## Sus scrofa TAF7 RNA polymerase II, TATA box binding protein (TBP)-associated factor, 55kDa (TAF7)

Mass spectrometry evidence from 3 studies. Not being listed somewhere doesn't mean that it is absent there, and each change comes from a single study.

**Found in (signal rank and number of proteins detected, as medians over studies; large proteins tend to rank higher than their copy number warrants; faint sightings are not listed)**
• pancreatic ductal organoids; #3000 of 8300 (1 study)
• right ventricle; #3000 of 5000 (1 study)
• left atrium; #3200 of 5200 (1 study)
• granulosa cells; #2900 of 4300 (1 study)
• left ventricle; #3300 of 5000 (1 study)
• right atrium; #3400 of 5200 (1 study)